Spag9 – C-Jun-amino-terminal kinase-interacting protein 4 in Mus musculus (entries 1 to 195 of 391)

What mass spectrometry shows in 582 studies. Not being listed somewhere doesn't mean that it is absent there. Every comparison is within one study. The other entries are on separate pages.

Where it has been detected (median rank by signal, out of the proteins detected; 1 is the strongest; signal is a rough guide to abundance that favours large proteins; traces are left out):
- liver sinusoidal endothelial cells [no. 290 of 6500 (1 study)]
- Th17 cells [no. 290 of 6000 (1 study)]
- cardiac endothelial cells [no. 190 of 2100 (1 study)]
- LLC cells [no. 370 of 5500 (1 study)]
- blood myeloid cells [no. 400 of 6000 (1 study)]
- ML-1 cells [no. 440 of 7000 (1 study)]
- lung fibroblasts [no. 440 of 7100 (1 study)]
- liver endothelial cells [no. 340 of 4100 (1 study)]
- B16 cells [no. 440 of 5600 (1 study)]
- diaphragm [no. 480 of 6100 (1 study)]
- thalamus [no. 710 of 8800 (1 study)]
- forebrain [no. 700 of 7600 (1 study)]
- glomeruli [no. 880 of 9700 (1 study)]
- cortical astrocytes [no. 800 of 6500 (1 study)]
- glomerular endothelial cells [no. 670 of 4000 (1 study)]
- MH22a cells [no. 880 of 6300 (1 study)]
- skin fibroblasts [no. 820 of 5400 (1 study)]
- embryo head [no. 960 of 7400 (1 study)]
- superior mesenteric artery [no. 560 of 2400 (1 study)]
- bEnd.3 cells [no. 850 of 5300 (2 studies, 550 to 1200)]
- lymph node T cells [no. 1100 of 7000 (1 study)]
- NSC-34 cells [no. 1100 of 6300 (1 study)]
- cerebral cortex [no. 970 of 5000 (13 studies, middle half 710 to 1800)]
- nucleus pulposus [no. 930 of 4300 (1 study)]
- spinal cord neural stem cells [no. 1100 of 5400 (1 study)]
- cortical neurons (Mus musculus with West Nile virus) [no. 1100 of 4800 (1 study)]
- left atrium [no. 1100 of 5300 (2 studies, 1000 to 1300)]
- heart left ventricle [no. 1100 of 4600 (4 studies, 790 to 1200)]
- cancer-associated fibroblasts [no. 1200 of 5500 (1 study)]
- right ventricle [no. 1200 of 4900 (3 studies, 1200 to 1300)]
- activated B cells [no. 1500 of 7800 (2 studies, 1100 to 1800)]
- right atrium [no. 1200 of 5500 (2 studies, 1200 to 1300)]
- prefrontal cortex [no. 1300 of 5600 (4 studies, 860 to 1500)]
- spleen [no. 1400 of 6600 (11 studies, middle half 1100 to 2600)]
- C2C12 cells [no. 1400 of 6100 (2 studies, 1100 to 1600)]
- kidney glomerulus [no. 1600 of 8800 (1 study)]
- spinal cord stem cell cultures [no. 1200 of 4900 (1 study)]
- B16-F10 cells [no. 1500 of 7400 (1 study)]
- rectus femoris muscle [no. 920 of 2700 (1 study)]
- iKras PDAC cells [no. 1300 of 5100 (1 study)]
- mast cells [no. 1400 of 6600 (1 study)]
- epididymal white adipose tissue [no. 1200 of 4800 (5 studies, 1100 to 2700)]
- corpus callosum [no. 1300 of 5100 (2 studies, 560 to 2000)]
- KPK cells [no. 1100 of 3700 (1 study)]
- N9 microglia [no. 1400 of 6300 (1 study)]
- podocytes [no. 1300 of 5500 (2 studies, 1100 to 1600)]
- mesangial cells [no. 1100 of 3500 (1 study)]
- pericytes [no. 1300 of 5000 (1 study)]
- cardiomyocytes [no. 1100 of 3900 (2 studies, 1000 to 1200)]
- midbrain [no. 1300 of 5100 (1 study)]
- MutuDC cells [no. 1500 of 6400 (1 study)]
- muscle-tendon junction [no. 1100 of 3400 (1 study)]
- MIN6 cells [no. 1400 of 5600 (2 studies, 1200 to 1600)]
- left ventricle [no. 1300 of 4800 (5 studies, 1000 to 1900)]
- Th2 cells [no. 1600 of 7200 (2 studies, 1100 to 2100)]
- aorta [no. 1200 of 4000 (4 studies, 510 to 1800)]
- tenocytes [no. 1500 of 6200 (1 study)]
- B cells [no. 1500 of 6000 (3 studies, 350 to 1800)]
- muscle [no. 1100 of 3500 (2 studies, 980 to 1300)]
- spleen B cells [no. 1500 of 5900 (2 studies, 1400 to 1600)]
- primary myoblasts [no. 1500 of 6000 (1 study)]
- primary neurons [no. 1900 of 9200 (1 study)]
- TtT/GF cells [no. 860 of 2000 (1 study)]
- bone marrow-derived macrophages [no. 1400 of 5100 (11 studies, middle half 750 to 1700)]
- NIH-3T3 cells [no. 1400 of 4900 (7 studies, 770 to 2400)]
- brown adipose tissue [no. 1400 of 4600 (7 studies, 500 to 2900)]
- cortical GFP-negative cells [no. 1400 of 4700 (1 study)]
- GT1-7 cells [no. 1200 of 3700 (1 study)]
- olfactory bulb [no. 1500 of 5200 (2 studies, 1400 to 1500)]
- quadriceps muscle [no. 1100 of 3100 (3 studies, 1000 to 1700)]
- peripheral nerve [no. 1100 of 2900 (1 study)]
- spinal cord macrophages [no. 1900 of 8400 (1 study)]
- calvarial osteoblasts [no. 1500 of 4800 (1 study)]
- frontal cortex [no. 1600 of 5400 (2 studies, 1500 to 1700)]
- pancreatic cancer cells [no. 1800 of 7100 (1 study)]
- lung [no. 1600 of 5700 (19 studies, middle half 1400 to 1800)]
- retina [no. 1400 of 4500 (11 studies, middle half 1200 to 2000)]
- striatum [no. 1600 of 5700 (7 studies, 1100 to 2400)]
- heart [no. 1400 of 4100 (27 studies, middle half 980 to 1800)]
- soleus muscle [no. 1500 of 4800 (5 studies, 840 to 1900)]
- gonadal white adipocytes [no. 1900 of 7600 (1 study)]
- kidney tubules [no. 1700 of 6100 (2 studies, 1500 to 2000)]
- lung adenocarcinoma cells [no. 1600 of 5500 (1 study)]
- NCU10K cells [no. 1300 of 3600 (1 study)]
- aortic arch [no. 920 of 1700 (1 study)]
- embryonic fibroblasts [no. 1700 of 5900 (22 studies, middle half 1500 to 2200)]
- femur [no. 1800 of 6200 (1 study)]
- colon epithelial cells [no. 1700 of 5800 (4 studies, 1200 to 2900)]
- kidney [no. 1700 of 5800 (20 studies, middle half 1400 to 2200)]
- E0771 cells [no. 1800 of 6000 (1 study)]
- activated splenocytes [no. 1600 of 5000 (1 study)]
- tendon [no. 1400 of 3600 (1 study)]
- glomerulus [no. 1500 of 4200 (5 studies, 1100 to 1800)]
- hepatocytes [no. 2000 of 7600 (3 studies, 740 to 4300)]
- brain [no. 1700 of 5600 (36 studies, middle half 1200 to 2200)]
- cytotoxic T cells [no. 1900 of 6600 (5 studies, 1600 to 2300)]
- C2C12 myoblasts [no. 970 of 1700 (1 study)]
- pelvis [no. 1800 of 6100 (1 study)]
- preosteoclasts [no. 1800 of 5600 (1 study)]
- Pfa1 cells [no. 1500 of 4100 (1 study)]
- hepatoma cells [no. 2200 of 8600 (1 study)]
- RAW264.7 cells [no. 1700 of 5100 (4 studies, 530 to 2700)]
- brain endothelial cells [no. 1600 of 4300 (5 studies, 1200 to 2600)]
- hippocampus [no. 1700 of 5000 (28 studies, middle half 1500 to 2100)]
- macrophages [no. 1800 of 5500 (2 studies, 1700 to 1800)]
- cultured microglia [no. 2000 of 7000 (1 study)]
- subcutaneous adipose tissue [no. 2200 of 8700 (1 study)]
- natural killer cells [no. 1600 of 4600 (2 studies, 1100 to 2100)]
- skeletal muscle [no. 1500 of 3700 (12 studies, middle half 1200 to 2000)]
- sciatic nerve [no. 1800 of 5500 (6 studies, 530 to 2600)]
- fibroblasts [no. 2000 of 6400 (2 studies, 1200 to 2700)]
- mammary tumor cells [no. 1300 of 2700 (1 study)]
- forearm bone [no. 2000 of 6400 (1 study)]
- nucleus accumbens [no. 1800 of 5400 (1 study)]
- Hoxb8-derived macrophages [no. 1800 of 5100 (2 studies, 1200 to 2400)]
- IMG microglial cells [no. 2200 of 7700 (2 studies, 2000 to 2400)]
- bone marrow-derived dendritic cells [no. 1400 of 3200 (1 study)]
- primary hepatocytes [no. 1800 of 4900 (2 studies, 1100 to 2500)]
- KP-1 cells [no. 1500 of 3600 (1 study)]
- hypothalamus [no. 2000 of 6000 (5 studies, 1400 to 2400)]
- gonadal adipose tissue [no. 2100 of 6400 (1 study)]
- gastrocnemius muscle [no. 1500 of 3400 (5 studies, 1100 to 1900)]
- skin [no. 2000 of 5500 (2 studies, 1500 to 2400)]
- Neuro-2a cells [no. 2200 of 6900 (3 studies, 1800 to 2900)]
- naive CD4+ T cells [no. 1700 of 4200 (2 studies, 1600 to 1800)]
- cerebellum [no. 1800 of 4500 (10 studies, middle half 1500 to 2000)]
- reticulocytes [no. 1200 of 2000 (1 study)]
- subcutaneous white adipose tissue [no. 2100 of 6100 (3 studies, 2000 to 2600)]
- C2C12 myotubes [no. 2000 of 5400 (2 studies, 1200 to 2800)]
- round spermatids [no. 2100 of 6100 (2 studies, 2000 to 2200)]
- peritoneal exudate cells [no. 1800 of 4700 (1 study)]
- naive CD8+ T cells [no. 1800 of 4700 (2 studies, 1600 to 2100)]
- immortalized macrophages [no. 1600 of 3400 (2 studies, 570 to 2600)]
- CD8+ T cells [no. 2200 of 6700 (11 studies, middle half 2000 to 3500)]
- hippocampal neurons [no. 2400 of 8000 (1 study)]
- activated CD4+ T cells [no. 1900 of 4600 (2 studies, 1700 to 2100)]
- astrocytes [no. 2300 of 6800 (2 studies, 2000 to 2600)]
- dorsal root ganglion macrophages [no. 1200 of 1900 (1 study)]
- testis [no. 2100 of 5900 (7 studies, 660 to 3000)]
- neural retina [no. 2200 of 6200 (2 studies, 1500 to 2900)]
- dorsal root ganglion [no. 2500 of 7900 (3 studies, 740 to 2500)]
- cortical thymic epithelial cells [no. 1500 of 2900 (1 study)]
- LM3 cells [no. 2100 of 5800 (1 study)]
- muscle stem cells [no. 2200 of 5900 (2 studies, 1800 to 2500)]
- sublingual gland [no. 1700 of 3900 (1 study)]
- induced regulatory T cells [no. 1700 of 3800 (1 study)]
- lung neutrophils [no. 1800 of 4000 (2 studies, 1600 to 2000)]
- hippocampal CA pyramidal cell layer [no. 1700 of 3800 (1 study)]
- neuroblastoma tumor [no. 2600 of 8200 (2 studies, 2500 to 2700)]
- pancreas [no. 2400 of 7000 (3 studies, 430 to 3600)]
- thoracic aorta [no. 2500 of 7900 (1 study)]
- liver [no. 2100 of 5200 (68 studies, middle half 1400 to 2600)]
- Ba/F3 cells [no. 2100 of 5300 (2 studies, 2000 to 2200)]
- immortalized bone marrow-derived macrophages [no. 1900 of 4400 (5 studies, 1100 to 2700)]
- spinal cord [no. 1700 of 3500 (3 studies, 1400 to 2900)]
- bone marrow inflammatory monocytes [no. 2400 of 6700 (1 study)]
- somites [no. 2600 of 7500 (1 study)]
- medial prefrontal cortex [no. 1500 of 2400 (1 study)]
- RIL-175 cells [no. 1300 of 1900 (1 study)]
- tibialis anterior muscle [no. 1500 of 2400 (2 studies, 1100 to 1900)]
- submandibular gland [no. 1900 of 3900 (1 study)]
- oocytes [no. 1800 of 3700 (1 study)]
- paw skin [no. 2500 of 6900 (2 studies, 2300 to 2700)]
- blood progenitor cells [no. 2700 of 8300 (1 study)]
- heart infarct border zone [no. 1600 of 2900 (1 study)]
- anterior presomitic mesoderm [no. 2600 of 7500 (1 study)]
- posterior presomitic mesoderm [no. 2600 of 7400 (1 study)]
- γδT17 cells [no. 2400 of 6100 (1 study)]
- granulosa cells [no. 1700 of 3200 (1 study)]
- alveolar type 2 cells [no. 1900 of 3700 (1 study)]
- visceral adipose tissue [no. 2400 of 6400 (2 studies, 2200 to 2700)]
- bone marrow neutrophils [no. 2000 of 4200 (1 study)]
- 3T3-L1 adipocytes [no. 1700 of 3000 (1 study)]
- lung tumor [no. 2200 of 5000 (2 studies, 1900 to 2400)]
- forebrain excitatory neurons [no. 2100 of 4700 (1 study)]
- large intestine [no. 2700 of 7300 (1 study)]
- BMA3.1A7 cells [no. 2400 of 5500 (1 study)]
- osteoclasts [no. 1900 of 3400 (1 study)]
- abscess interface (Mus musculus with Staphylococcus aureus) [no. 1500 of 2200 (1 study)]
- thymus [no. 2800 of 7800 (3 studies, 1200 to 3000)]
- late 2-cell embryo [no. 2300 of 5200 (2 studies, 1800 to 2800)]
- cortical cultures [no. 2100 of 4200 (1 study)]
- jejunum [no. 2800 of 7600 (2 studies, 2800 to 2900)]
- stomach [no. 2800 of 7700 (3 studies, 2800 to 3400)]
- intestine [no. 2800 of 7600 (3 studies, 1600 to 3200)]
- MII oocytes [no. 2400 of 5200 (2 studies, 2000 to 2900)]
- BV-2 cells [no. 2800 of 7100 (2 studies, 2600 to 3000)]
- ventral tegmental area [no. 1900 of 3200 (1 study)]
- peritoneal mast cells [no. 2300 of 4700 (1 study)]
- cortical cultures (Mus musculus with Human alphaherpesvirus 1) [no. 2100 of 4100 (1 study)]
- J774A.1 cells [no. 2600 of 5900 (1 study)]
- pancreatic islets [no. 2900 of 7200 (4 studies, 1900 to 3800)]
- cortical neurons [no. 2600 of 6000 (5 studies, 700 to 3400)]
- colon [no. 2900 of 7500 (5 studies, 1100 to 3700)]
- neural stem cells [no. 2700 of 6500 (2 studies, 1700 to 3800)]